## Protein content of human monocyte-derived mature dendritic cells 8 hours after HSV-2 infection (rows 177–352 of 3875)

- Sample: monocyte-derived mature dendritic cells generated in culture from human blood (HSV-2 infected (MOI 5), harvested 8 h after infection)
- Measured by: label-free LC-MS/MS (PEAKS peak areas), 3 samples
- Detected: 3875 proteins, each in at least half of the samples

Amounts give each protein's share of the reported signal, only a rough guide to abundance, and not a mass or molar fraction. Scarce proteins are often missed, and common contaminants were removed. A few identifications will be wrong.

Elongation factor 1-beta (EEF1B2): 0.09%; Small ribosomal subunit protein uS3 (RPS3): 0.089%; Protein disulfide-isomerase A4 (PDIA4): 0.089%; Sulfide:quinone oxidoreductase, mitochondrial (SQOR): 0.089%; Ras-related C3 botulinum toxin substrate 2 (RAC2): 0.089%; Golgi-associated plant pathogenesis-related protein 1 (GLIPR2): 0.089%; Astrocytic phosphoprotein PEA-15 (PEA15): 0.088%; Catechol O-methyltransferase (COMT): 0.087%; Coagulation factor XIII A chain (F13A1): 0.087%; Tubulin beta-4B chain (TUBB4B): 0.087%; Synaptic vesicle membrane protein VAT-1 homolog (VAT1): 0.087%; Protein SET (SET): 0.086%; Major vault protein (MVP): 0.085%; Ras-related protein Rab-11B (RAB11B): 0.085%; Staphylococcal nuclease domain-containing protein 1 (SND1): 0.085%; Nucleophosmin (NPM1): 0.083%; Cathepsin S (CTSS): 0.083%; Twinfilin-2 (TWF2): 0.083%; Leucine-rich PPR motif-containing protein, mitochondrial (LRPPRC): 0.083%; Hsp90 co-chaperone Cdc37 (CDC37): 0.082%; Histone H4 (H4C1): 0.082%; Fatty acid synthase (FASN): 0.082%; Very long-chain specific acyl-CoA dehydrogenase, mitochondrial (ACADVL): 0.081%; Major DNA-binding protein (DBP) from Human herpesvirus 1: 0.081%; Guanine nucleotide-binding protein G(I)/G(S)/G(T) subunit beta-2 (GNB2): 0.081%.
Dolichyl-diphosphooligosaccharide--protein glycosyltransferase subunit 1 (RPN1): 0.08%; Delta(3,5)-Delta(2,4)-dienoyl-CoA isomerase, mitochondrial (ECH1): 0.08%; Phosphatidylethanolamine-binding protein 1 (PEBP1): 0.08%; Coronin-1C (CORO1C): 0.079%; mRNA export factor (UL54) from Human herpesvirus 1: 0.079%; Thioredoxin reductase 1 cytoplasmic (TXNRD1): 0.078%; Heat shock protein beta-1 (HSPB1): 0.078%; Acidic leucine-rich nuclear phosphoprotein 32 family member A (ANP32A): 0.078%; Leukotriene A-4 hydrolase (LTA4H): 0.077%; Glutamate dehydrogenase 1, mitochondrial (GLUD1): 0.077%; Pyridoxal kinase (PDXK): 0.077%; Programmed cell death 1 ligand 1 (CD274): 0.076%; Protein Niban 1 (NIBAN1): 0.076%; Tubulin beta-6 chain (TUBB6): 0.076%; Myotrophin (MTPN): 0.076%; Proteasome subunit alpha type-5 (PSMA5): 0.075%; Protein CREG1 (CREG1): 0.075%; Nicotinamide phosphoribosyltransferase (NAMPT): 0.075%; ADP/ATP translocase 2 (SLC25A5): 0.075%; Rho-related GTP-binding protein RhoG (RHOG): 0.074%; Calpain small subunit 1 (CAPNS1): 0.074%; Activated RNA polymerase II transcriptional coactivator p15 (SUB1): 0.074%; Putative ATP-dependent RNA helicase DHX57 (DHX57): 0.074%; Jupiter microtubule associated homolog 1 (JPT1): 0.074%; Hematopoietic lineage cell-specific protein (HCLS1): 0.073%.
Small ribosomal subunit protein eS7 (RPS7): 0.073%; Acetyl-CoA acetyltransferase, cytosolic (ACAT2): 0.073%; Ras-related C3 botulinum toxin substrate 1 (RAC1): 0.073%; Cytochrome c oxidase subunit 5B, mitochondrial (COX5B): 0.072%; Small ribosomal subunit protein eS8 (RPS8): 0.072%; Nucleolin (NCL): 0.072%; Citrate synthase (CS): 0.072%; Transferrin receptor protein 1 (TFRC): 0.072%; Adapter SH3BGRL (SH3BGRL): 0.072%; Lysosome-associated membrane glycoprotein 3 (LAMP3): 0.072%; Eukaryotic initiation factor 4A-I (EIF4A1): 0.071%; Alkaline nuclease (UL12) from Human herpesvirus 1: 0.071%; Aminopeptidase N (ANPEP): 0.071%; Importin subunit beta-1 (KPNB1): 0.071%; CYFIP-related Rac1 interactor B (CYRIB): 0.071%; Heterogeneous nuclear ribonucleoprotein A/B (HNRNPAB): 0.07%; Serine/threonine-protein phosphatase 2A 65 kDa regulatory subunit A alpha isoform (PPP2R1A): 0.07%; Constitutive coactivator of PPAR-gamma-like protein 1 (FAM120A): 0.07%; Intercellular adhesion molecule 1 (ICAM1): 0.069%; Acid ceramidase (ASAH1): 0.069%; Neutral alpha-glucosidase AB (GANAB): 0.069%; T-complex protein 1 subunit beta (CCT2): 0.068%; NPC intracellular cholesterol transporter 2 (NPC2): 0.067%; Actin nucleation-promoting factor WAS (WAS): 0.067%; Large ribosomal subunit protein uL3 (RPL3): 0.067%.
HLA class II histocompatibility antigen, DP alpha 1 chain (HLA-DPA1): 0.067%; V-type proton ATPase subunit B, brain isoform (ATP6V1B2): 0.067%; B-cell receptor-associated protein 31 (BCAP31): 0.066%; NADH-cytochrome b5 reductase 3 (CYB5R3): 0.066%; Large ribosomal subunit protein eL22 (RPL22): 0.066%; Dihydrolipoyl dehydrogenase, mitochondrial (DLD): 0.066%; Small ribosomal subunit protein uS5 (RPS2): 0.066%; Liver carboxylesterase 1 (CES1): 0.066%; F-actin-capping protein subunit alpha-2 (CAPZA2): 0.065%; Calponin (CNN2): 0.065%; Peroxiredoxin-5, mitochondrial (PRDX5): 0.065%; Aconitate hydratase, mitochondrial (ACO2): 0.065%; Elongation factor Tu, mitochondrial (TUFM): 0.065%; Vasodilator-stimulated phosphoprotein (VASP): 0.064%; Drebrin-like protein (DBNL): 0.064%; Hsc70-interacting protein (ST13): 0.064%; Tubulin alpha-1C chain (TUBA1C): 0.064%; Trifunctional enzyme subunit beta, mitochondrial (HADHB): 0.064%; Coronin-1B (CORO1B): 0.064%; Serine/threonine-protein phosphatase PP1-alpha catalytic subunit (PPP1CA): 0.063%; Ena/VASP-like protein (EVL): 0.063%; Tyrosine-protein phosphatase non-receptor type 6 (PTPN6): 0.063%; Nuclear factor NF-kappa-B p105 subunit (NFKB1): 0.063%; Heterogeneous nuclear ribonucleoprotein M (HNRNPM): 0.062%; Macrophage migration inhibitory factor (MIF): 0.062%.
Proteasome subunit beta type-1 (PSMB1): 0.062%; Cytochrome c oxidase subunit 6B1 (COX6B1): 0.062%; 60S ribosomal protein L18 (RPL18): 0.062%; Vinculin (VCL): 0.062%; Lymphocyte antigen 75 (LY75): 0.061%; 14-3-3 protein eta (YWHAH): 0.061%; 3-ketoacyl-CoA thiolase, mitochondrial (ACAA2): 0.061%; Ras GTPase-activating-like protein IQGAP1 (IQGAP1): 0.061%; Reticulocalbin-1 (RCN1): 0.061%; Cytosolic non-specific dipeptidase (CNDP2): 0.061%; Trifunctional enzyme subunit alpha, mitochondrial (HADHA): 0.061%; Glutathione reductase, mitochondrial (GSR): 0.061%; HLA class I histocompatibility antigen, A alpha chain (HLA-A): 0.06%, found in 2 of 3; Nuclear transport factor 2 (NUTF2): 0.06%; ATP synthase peripheral stalk subunit d, mitochondrial (ATP5PD): 0.059%; Ras-related protein Rab-5C (RAB5C): 0.059%; Myeloid cell nuclear differentiation antigen (MNDA): 0.059%; Nascent polypeptide-associated complex subunit alpha, muscle-specific form (NACA): 0.059%; Cation-dependent mannose-6-phosphate receptor (M6PR): 0.059%; Normal mucosa of esophagus-specific gene 1 protein (NMES1): 0.059%; Envelope glycoprotein B (gB) from Human herpesvirus 1: 0.058%; ATP-dependent 6-phosphofructokinase, platelet type (PFKP): 0.058%; Lysosomal alpha-glucosidase (GAA): 0.058%; Farnesyl pyrophosphate synthase (FDPS): 0.057%; Calpain-1 catalytic subunit (CAPN1): 0.057%.
60S ribosomal protein L17 (RPL17): 0.057%; Septin-7 (SEPTIN7): 0.057%; Large ribosomal subunit protein uL1 (RPL10A): 0.056%; Biliverdin reductase A (BLVRA): 0.056%; Lamin-B1 (LMNB1): 0.056%; Perilipin-3 (PLIN3): 0.056%; Glutathione peroxidase (GPX1): 0.055%; Large ribosomal subunit protein uL30 (RPL7): 0.055%; Retinal dehydrogenase 2 (ALDH1A2): 0.055%; Interleukin enhancer-binding factor 3 (ILF3): 0.055%; L-amino-acid oxidase (IL4I1): 0.055%; Ribonucleoside-diphosphate reductase small subunit (RIR2) from Human herpesvirus 1: 0.055%; T-complex protein 1 subunit theta (CCT8): 0.055%; Isocitrate dehydrogenase [NADP], mitochondrial (IDH2): 0.054%; Ubiquitin-conjugating enzyme E2 L3 (UBE2L3): 0.054%; Cytochrome c oxidase subunit 4 isoform 1, mitochondrial (COX4I1): 0.054%; Heterogeneous nuclear ribonucleoprotein K (HNRNPK): 0.054%; Cathepsin B (CTSB): 0.054%; Proteasome subunit alpha type-6 (PSMA6): 0.054%; Large ribosomal subunit protein uL23 (RPL23A): 0.054%; Splicing factor, proline- and glutamine-rich (SFPQ): 0.053%; Carbonic anhydrase 2 (CA2): 0.053%; Amine oxidase [flavin-containing] A (MAOA): 0.053%; ATP-citrate synthase (ACLY): 0.053%; ADP-ribosylation factor-like protein 8B (ARL8B): 0.053%.
ATP synthase peripheral stalk subunit OSCP, mitochondrial (ATP5PO): 0.052%; Proteasome subunit alpha type (PSMA2): 0.052%; Serpin B9 (SERPINB9): 0.052%; Complement component 1 Q subcomponent-binding protein, mitochondrial (C1QBP): 0.052%; Kynureninase (KYNU): 0.052%; Mesencephalic astrocyte-derived neurotrophic factor (MANF): 0.052%; ATP-dependent 6-phosphofructokinase, liver type (PFKL): 0.052%; Fumarate hydratase, mitochondrial (FH): 0.052%; Tripeptidyl-peptidase 1 (TPP1): 0.052%; Palladin (PALLD): 0.051%; Ubiquitin-conjugating enzyme E2 D2 (UBE2D2): 0.051%; Serine/arginine-rich-splicing factor 3 (SRSF3): 0.051%; Sequestosome-1 (SQSTM1): 0.051%; Large ribosomal subunit protein eL13 (RPL13): 0.051%; V-type proton ATPase subunit E 1 (ATP6V1E1): 0.051%; Glutathione S-transferase kappa 1 (GSTK1): 0.05%; Annexin A7 (ANXA7): 0.05%; Proteasome subunit alpha type-4 (PSMA4): 0.05%; Ras-related protein Rab-8B (RAB8B): 0.05%; Antigen peptide transporter 1 (TAP1): 0.05%; Hydroxymethylglutaryl-CoA synthase, cytoplasmic (HMGCS1): 0.05%; UTP--glucose-1-phosphate uridylyltransferase (UGP2): 0.049%; Coatomer subunit zeta-1 (COPZ1): 0.049%; Eukaryotic translation initiation factor 4H (EIF4H): 0.049%; T-complex protein 1 subunit zeta (CCT6A): 0.049%.
Acyl carrier protein, mitochondrial (NDUFAB1): 0.049%.